## GOLPH3L – Golgi phosphoprotein 3, Felis catus

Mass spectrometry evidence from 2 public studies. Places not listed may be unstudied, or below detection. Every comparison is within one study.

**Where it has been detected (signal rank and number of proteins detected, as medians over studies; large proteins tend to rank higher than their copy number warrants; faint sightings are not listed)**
  renal medulla [#1300 of 2400 (1 study)]
  renal cortex [#1600 of 2600 (1 study)]
  oocytes [#2100 of 3200 (1 study)]